## OTUD6B (Deubiquitinase OTUD6B) in Homo sapiens (entries 1 to 269 of 538)

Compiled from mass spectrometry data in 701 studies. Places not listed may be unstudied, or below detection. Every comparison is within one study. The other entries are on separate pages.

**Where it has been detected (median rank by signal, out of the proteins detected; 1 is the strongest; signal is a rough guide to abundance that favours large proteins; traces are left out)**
colon cancer cells; rank 570 of 6100 (1 study)
SK-BR-3 cells; rank 800 of 5600 (3 studies, 710 to 1700)
OECM-1 cells; rank 1100 of 6700 (1 study)
KCNR cells; rank 1500 of 8700 (1 study)
Mast97 cells; rank 1600 of 8700 (1 study)
MAST109 cells; rank 1700 of 8700 (1 study)
blood serum; rank 660 of 1300 (1 study)
HEK293T cells (Homo sapiens with Human immunodeficiency virus 1); rank 510 of 800 (1 study)
lymphoma cell lines; rank 1700 of 9100 (1 study)
ChiPS4 cells; rank 1200 of 3900 (1 study)
KG-1 cells; rank 1400 of 6000 (1 study)
KMS-34 cells; rank 1300 of 4700 (1 study)
H1299 cells; rank 1600 of 7300 (3 studies, 1000 to 1700)
HEK293T cells (Homo sapiens with Human immunodeficiency virus 2); rank 550 of 820 (1 study)
MOLM-13 cells; rank 1500 of 5800 (3 studies, 1100 to 2000)
HT-29 cells; rank 1900 of 8300 (4 studies, 1100 to 3000)
Caki-1 cells; rank 1000 of 2200 (1 study)
T-ALL cells; rank 2000 of 7500 (1 study)
SK-MEL-239 cells; rank 1600 of 4700 (1 study)
AMO-1 cells; rank 1700 of 5300 (1 study)
K562 cells; rank 1800 of 5900 (23 studies, middle half 1600 to 2000)
SQ20B cells; rank 1400 of 3200 (1 study)
LP-1 cells; rank 2200 of 8100 (1 study)
U251 cells; rank 2000 of 6600 (2 studies, 1900 to 2100)
MFM223 and MDA-MB-231 cells; rank 2000 of 6900 (1 study)
glioblastoma cells; rank 2000 of 6800 (4 studies, 1800 to 3300)
U1 cells (Homo sapiens with Human immunodeficiency virus 1); rank 2000 of 6400 (1 study)
ME-1 cells; rank 1900 of 5800 (1 study)
Ramos cells; rank 1700 of 4500 (5 studies, 1200 to 2000)
H441 cells; rank 2200 of 7700 (2 studies, 2000 to 2400)
MD55A3 cells; rank 2200 of 7700 (1 study)
iPSC-derived midbrain progenitor cells; rank 2100 of 6700 (1 study)
JSQ-3 cells; rank 1400 of 3300 (1 study)
PC-3 cells; rank 2100 of 6600 (8 studies, middle half 1700 to 2200)
HCT-15 cells; rank 1900 of 5900 (2 studies, 1800 to 2100)
KBM-7 cells; rank 2200 of 7500 (1 study)
HEL92.1.7 cells; rank 1900 of 5800 (1 study)
Flp-In 293 cells; rank 2200 of 7700 (1 study)
PeTa cells; rank 1500 of 3700 (1 study)
WaGa cells (Homo sapiens with Merkel cell polyomavirus); rank 1700 of 4200 (1 study)
B-ALL cells; rank 1100 of 1800 (1 study)
MV4-11 cells; rank 2200 of 6700 (5 studies, 1400 to 2800)
hematopoietic stem cells; rank 1600 of 3500 (1 study)
HCT116 cells; rank 2000 of 5700 (29 studies, middle half 1600 to 2700)
epithelial cells; rank 1400 of 2900 (1 study)
MEL202 R625G-DEG cells; rank 2400 of 7900 (1 study)
TT cells; rank 2400 of 8100 (1 study)
RS4;11 cells; rank 2100 of 5800 (1 study)
Merkel cell carcinoma xenograft tumor (Homo sapiens with Mus musculus); rank 2800 of 11000 (1 study)
cholangiocytes; rank 2300 of 7500 (1 study)
OCI cells; rank 1500 of 2900 (1 study)
SK-MEL-147 cells; rank 2400 of 8000 (1 study)
hESC-derived organoids; rank 2300 of 7200 (1 study)
Kasumi-1 cells; rank 1900 of 4500 (3 studies, 1200 to 2300)
U937 cells; rank 2000 of 5400 (6 studies, 1900 to 2800)
H1792 cells; rank 1500 of 2900 (1 study)
OPM-2 cells; rank 2500 of 8100 (1 study)
imBMEP-A cells; rank 1700 of 3500 (1 study)
OV81.2 cells; rank 2400 of 7200 (1 study)
coronary artery endothelial cells; rank 2000 of 4800 (1 study)
RKO cells; rank 2200 of 5900 (7 studies, 1200 to 2900)
Jurkat cells; rank 2100 of 5600 (19 studies, middle half 1600 to 2500)
hTERT RPE-1 cells; rank 2400 of 7100 (3 studies, 1900 to 2500)
mesenchymal stem cells; rank 2400 of 6900 (2 studies, 1600 to 3100)
EOL-1 cells; rank 2200 of 5900 (1 study)
LPS141 cells; rank 2300 of 6600 (1 study)
bone marrow plasma cells; rank 2000 of 4900 (2 studies, 1700 to 2300)
HEK293T cells (Homo sapiens with Severe acute respiratory syndrome coronavirus 2); rank 2100 of 5200 (1 study)
A375R cells; rank 2200 of 5600 (1 study)
Panc 10.05 cells; rank 2100 of 5500 (1 study)
perirhinal cortex; rank 2000 of 4900 (1 study)
iPSC-derived astrocytes (Homo sapiens with JC polyomavirus); rank 2500 of 7600 (1 study)
A431 cells; rank 2600 of 7900 (3 studies, 2400 to 2700)
BT-20 cells; rank 2600 of 8100 (1 study)
UM-UC-3 cells; rank 1900 of 4100 (2 studies, 1600 to 2100)
SW1463 cells; rank 2700 of 8600 (1 study)
KG-1a cells; rank 2300 of 6000 (1 study)
SKM-1 cells; rank 2300 of 6000 (1 study)
PC-3 and PC-3M cells; rank 1500 of 2600 (1 study)
BT40 cells; rank 2000 of 4600 (1 study)
PL-21 cells; rank 2200 of 5700 (1 study)
cancer cell lines; rank 2500 of 6900 (2 studies, 2000 to 2900)
LN-18 cells; rank 1400 of 2300 (1 study)
UPMM3 cells; rank 1700 of 3200 (1 study)
Huh7 xenograft tumor (Homo sapiens with Mus musculus); rank 2000 of 4400 (1 study)
mammary epithelial and breast cancer cell lines; rank 2000 of 4300 (1 study)
stem cell-derived islets; rank 2100 of 4700 (1 study)
entorhinal cortex; rank 2100 of 4800 (1 study)
iPSC-derived retinal pigment epithelium; rank 2600 of 7600 (1 study)
articular chondrocytes; rank 2600 of 7200 (1 study)
BLM cells; rank 2700 of 7700 (1 study)
MEG-01 cells; rank 2600 of 7300 (2 studies, 2400 to 2800)
HEK293 Flp-In cells; rank 2800 of 8400 (1 study)
MCF-7 cells; rank 2400 of 6100 (22 studies, middle half 2100 to 3200)
SK-MEL-2 cells; rank 2500 of 6600 (1 study)
RPMI-8226 cells; rank 2400 of 6200 (2 studies, 2200 to 2700)
COR-L24 cells; rank 2800 of 8500 (1 study)
NCI-H1568 cells; rank 2600 of 7200 (1 study)
breast tumor; rank 2200 of 4900 (3 studies, 1300 to 4500)
skeletal muscle; rank 2100 of 4400 (2 studies, 2000 to 2100)
induced pluripotent stem cells; rank 2700 of 7700 (13 studies, middle half 2000 to 3200)
SW480 and SW620 cells; rank 1900 of 3700 (1 study)
MM.1S cells; rank 2500 of 6400 (6 studies, 2100 to 4400)
WM239A cells; rank 2600 of 7200 (1 study)
LS180 cells; rank 3300 of 11000 (1 study)
LS1034 cells; rank 2800 of 7900 (1 study)
GSC456 glioblastoma stem cells; rank 2600 of 7000 (1 study)
VCaP cells; rank 2500 of 6300 (2 studies, 1400 to 3600)
OVCAR-3 cells; rank 2900 of 8700 (2 studies, 2500 to 3400)
prostate cancer cells; rank 2700 of 7100 (3 studies, 1300 to 4900)
HUVEC-CS cells; rank 2400 of 5900 (1 study)
HaCaT cells (Homo sapiens with Human alphaherpesvirus 1); rank 2400 of 5800 (1 study)
iPSC-derived microglia; rank 2600 of 6700 (2 studies, 2100 to 3100)
platelets; rank 1900 of 3500 (3 studies, 1400 to 1900)
neutrophils; rank 1600 of 2500 (1 study)
PANC-1 and stellate cell co-culture; rank 1500 of 2200 (1 study)
synovial membrane; rank 2700 of 7000 (1 study)
myocardium; rank 2500 of 6000 (1 study)
coronary artery smooth muscle cells; rank 2000 of 3800 (1 study)
HLE-B3 cells; rank 2200 of 4600 (1 study)
iPS cells; rank 2100 of 4300 (3 studies, 2100 to 2200)
HEK293T cells; rank 2400 of 5700 (36 studies, middle half 1900 to 3000)
blood neutrophils; rank 2100 of 4000 (2 studies, 2000 to 2100)
OE19 cells; rank 1900 of 3200 (1 study)
tumor pericytes; rank 2400 of 5600 (1 study)
ECRF24 cells; rank 1900 of 3300 (1 study)
pluripotent stem cells; rank 2500 of 5600 (1 study)
EBC-1 cells; rank 2300 of 5000 (2 studies, 1600 to 3000)
Panc-1 cells; rank 2600 of 6200 (6 studies, 1500 to 3000)
A375 cells; rank 2600 of 6000 (12 studies, middle half 2200 to 2800)
skin organoid epidermis; rank 2800 of 7100 (1 study)
SW620 cells; rank 2700 of 6800 (3 studies, 2700 to 3100)
OCI-AML3 cells; rank 2200 of 4300 (3 studies, 1800 to 3000)
intermediate monocytes; rank 2100 of 4100 (1 study)
SCC61 cells; rank 1900 of 3300 (1 study)
Ishikawa cells; rank 2500 of 5400 (2 studies, 2200 to 2700)
NCI-H292 cells; rank 2600 of 6000 (1 study)
pericytes (Homo sapiens with Severe acute respiratory syndrome coronavirus 2); rank 2700 of 6500 (1 study)
THP-1 cells; rank 2600 of 6100 (10 studies, middle half 2300 to 3100)
middle temporal gyrus; rank 1900 of 3200 (1 study)
embryonic stem cells; rank 3000 of 8100 (4 studies, 2300 to 4000)
1321N1 cells; rank 3600 of 11000 (1 study)
MOLT-4 cells; rank 2600 of 5600 (2 studies, 1900 to 3300)
NCI-H2030 cells; rank 2600 of 5600 (2 studies, 2500 to 2700)
DLD-1 cells; rank 2600 of 5600 (6 studies, 2300 to 4000)
monocyte-derived mature dendritic cells; rank 2200 of 3900 (1 study)
92-1 cells; rank 1900 of 2900 (1 study)
pericytes (Homo sapiens with Human immunodeficiency virus 1 with Severe acute respiratory syndrome coronavirus 2); rank 2800 of 6500 (1 study)
mesangial cells; rank 2900 of 6800 (1 study)
iPSC-derived astrocytes; rank 2900 of 6900 (2 studies, 2800 to 3000)
SET-2 cells; rank 2700 of 5900 (1 study)
ovarian clear cell carcinoma cells; rank 2700 of 6100 (1 study)
brain; rank 2500 of 5100 (3 studies, 2300 to 2700)
microglia; rank 3000 of 7200 (1 study)
SW1990 cells; rank 2900 of 7000 (1 study)
DU145 cells; rank 2800 of 6200 (2 studies, 2500 to 3100)
SH-SY5Y cells; rank 3000 of 7500 (12 studies, middle half 2900 to 3700)
glioma stem cells; rank 3200 of 8500 (2 studies, 2700 to 3800)
MCF7 and T47D cells; rank 3000 of 7400 (1 study)
AML cells; rank 2800 of 6200 (2 studies, 2100 to 3500)
HAP1 cells; rank 3000 of 7100 (11 studies, middle half 2400 to 3300)
skin fibroblasts; rank 2700 of 5700 (3 studies, 1800 to 3800)
MKL-1 cells (Homo sapiens with Merkel cell polyomavirus); rank 2200 of 3900 (1 study)
NLF cells; rank 2100 of 3600 (1 study)
SK-N-BE(2) cells; rank 2900 of 6600 (2 studies, 2200 to 3500)
SCaBER cells; rank 2600 of 5400 (1 study)
cancer-associated fibroblasts; rank 2900 of 6700 (2 studies, 2600 to 3300)
cultured cancer cells; rank 3300 of 8300 (1 study)
kidney tubular epithelial cells; rank 3400 of 9200 (1 study)
KM12SM cells; rank 2900 of 6700 (1 study)
H460 cells; rank 2900 of 6500 (1 study)
NALM-6 cells; rank 3300 of 8100 (1 study)
differentiated neurons; rank 2000 of 3200 (1 study)
neuroepithelial stem cells; rank 2100 of 3200 (1 study)
monocyte-derived mature dendritic cells (Homo sapiens with Human alphaherpesvirus 1); rank 2300 of 3900 (1 study)
limbal epithelial stem cells; rank 2300 of 4100 (1 study)
BE(2)-C cells; rank 2700 of 5400 (2 studies, 2400 to 2900)
NCI-H660 cells; rank 3500 of 9500 (1 study)
prostate tumor orthograft (Homo sapiens with Mus musculus); rank 2000 of 3000 (1 study)
SIG-M5 cells; rank 2800 of 5800 (1 study)
HEK293 cells; rank 3000 of 7000 (34 studies, middle half 2400 to 3800)
U2OS cells; rank 2900 of 6500 (12 studies, middle half 2700 to 3300)
induced neurons; rank 3400 of 8700 (2 studies, 2900 to 3900)
143B cells; rank 2500 of 4500 (1 study)
HL-60 cells; rank 2500 of 4800 (2 studies, 2400 to 2700)
glioblastoma stem cells; rank 2200 of 3400 (1 study)
colorectal cancer organoids; rank 2900 of 6300 (2 studies, 2300 to 3600)
A549 cells (Homo sapiens with Influenza A virus); rank 2800 of 5600 (3 studies, 2000 to 3700)
keratinocytes; rank 2400 of 4100 (4 studies, 2300 to 2600)
MDA-MB-231 cells; rank 2800 of 5800 (18 studies, middle half 2400 to 3200)
vertebra bone marrow; rank 2700 of 5400 (1 study)
UT-7 cells; rank 2800 of 5900 (1 study)
UPMM2 cells; rank 2000 of 3000 (1 study)
NB1 cells; rank 3400 of 8300 (2 studies, 2200 to 4600)
ABC-1 cells; rank 2100 of 3300 (1 study)
SU.86.86 cells; rank 3300 of 7900 (1 study)
OCI-AML2 cells; rank 2700 of 5200 (2 studies, 2100 to 3300)
BEAS-2B cells; rank 2700 of 5100 (2 studies, 1400 to 4000)
PLB-985 cells; rank 2900 of 5900 (1 study)
sensorimotor cortex; rank 2100 of 3200 (1 study)
MCF10A cells; rank 3200 of 7300 (4 studies, 2500 to 4000)
cerebral organoids; rank 3100 of 6800 (3 studies, 2300 to 4500)
iPSC-derived cardiomyocyte differentiation culture; rank 2500 of 4400 (1 study)
umbilical vein endothelial cells; rank 2800 of 5600 (4 studies, 1700 to 3200)
aortic smooth muscle cells; rank 2700 of 5300 (1 study)
iPSC-derived dopaminergic neurons; rank 3500 of 8800 (1 study)
T24 cells; rank 2800 of 5700 (3 studies, 760 to 2900)
ML-2 cells; rank 2900 of 5800 (1 study)
blood; rank 2200 of 3400 (1 study)
NCI-H1975 cells; rank 3300 of 7900 (1 study)
BeWo b30 cells; rank 2400 of 4000 (1 study)
pancreatic cancer cells; rank 3000 of 6300 (1 study)
blood platelets; rank 2400 of 4100 (1 study)
D283 Med cells; rank 3700 of 9600 (1 study)
T cells; rank 2600 of 4800 (4 studies, 1700 to 2900)
SNU-C5 cells (Homo sapiens with Escherichia coli); rank 3600 of 9100 (1 study)
medulloblastoma tumor; rank 3500 of 8300 (1 study)
HMC3 cells; rank 3400 of 8100 (2 studies, 3300 to 3600)
H9 embryonic stem cells; rank 2600 of 4600 (1 study)
SCC13 cells; rank 2500 of 4400 (1 study)
QBI-293 cells; rank 3200 of 7000 (1 study)
LNCaP cells; rank 3100 of 6400 (4 studies, 2700 to 3800)
lymphoblastoid cells; rank 2300 of 3600 (2 studies, 1800 to 2800)
CA1 region of hippocampus; rank 2800 of 5300 (1 study)
H226 cells; rank 2200 of 3100 (1 study)
SNU-C5 cells; rank 3400 of 8000 (1 study)
A549 cells; rank 3200 of 6900 (19 studies, middle half 2600 to 3700)
mature monocyte-derived dendritic cells (Homo sapiens with human herpesvirus 2); rank 2400 of 3800 (1 study)
MM6 cells; rank 3000 of 5900 (1 study)
double-positive cells; rank 2900 of 5800 (1 study)
leukemic stem/progenitor cells; rank 3400 of 7800 (1 study)
iPSC-derived macrophages; rank 3300 of 7200 (2 studies, 2700 to 3900)
iPSC-derived midbrain dopaminergic neurons; rank 3200 of 6800 (2 studies, 2900 to 3600)
OCI-AML5 cells; rank 3000 of 5900 (1 study)
Ewing sarcoma cells; rank 3400 of 7300 (1 study)
MIA PaCa-2 cells; rank 3100 of 6100 (5 studies, 1900 to 3900)
U-87 MG cells; rank 3500 of 7900 (2 studies, 2700 to 4300)
brain microvascular endothelial cells; rank 2800 of 4900 (5 studies, 2700 to 3400)
A-498 cells; rank 3400 of 7400 (1 study)
HUVEC; rank 3200 of 6500 (5 studies, 2700 to 4100)
iPSC-derived myoblasts; rank 3000 of 5700 (1 study)
NB4 cells; rank 2800 of 4900 (2 studies, 2600 to 2900)
dermal fibroblasts; rank 2800 of 4900 (2 studies, 2600 to 2900)
pancreatic cancer cell lines; rank 2400 of 3500 (1 study)
high-grade glioma; rank 2700 of 4600 (1 study)
A431/CCKBR cells; rank 2400 of 3500 (1 study)
monocytes; rank 2300 of 3400 (1 study)
MDA-MB-231-LM2 cells; rank 3000 of 5600 (1 study)
NCI-H23 cells; rank 2900 of 5400 (2 studies, 1600 to 4300)
pericytes; rank 3200 of 6500 (1 study)
LGG275 astrocytoma cells; rank 2900 of 5300 (1 study)
22Rv1 cells; rank 3100 of 6000 (4 studies, 2900 to 3200)
KYSE-270 cells; rank 3700 of 8300 (1 study)
trophectoderm-like cells; rank 3700 of 8600 (1 study)
PSN1 cells; rank 3800 of 8900 (1 study)
A549-ACE2 cells (Homo sapiens with Severe acute respiratory syndrome coronavirus 2); rank 3000 of 5700 (3 studies, 3000 to 3400)
A549-ACE2 cells (Homo sapiens with Severe acute respiratory syndrome-related coronavirus); rank 3000 of 5700 (1 study)
SD-1 cells; rank 3100 of 5700 (1 study)
rectal cancer; rank 2600 of 4000 (1 study)
bladder cancer cell lines; rank 2800 of 4900 (1 study)
A549 cells (Homo sapiens with Influenza B virus); rank 3000 of 5300 (1 study)
HCCLM3 cells; rank 3100 of 5800 (1 study)
SW480 cells; rank 3400 of 6900 (7 studies, 2100 to 4000)
colorectal adenoma; rank 2900 of 5200 (2 studies)
T47D cells; rank 3100 of 5700 (4 studies, 2200 to 3900)
THP-1 macrophages; rank 3000 of 5500 (5 studies, 1700 to 3500)
ERα-CALUX cells; rank 2800 of 4700 (1 study)
heart; rank 2700 of 4300 (2 studies, 2500 to 2800)
cortical organoids; rank 3200 of 6100 (1 study)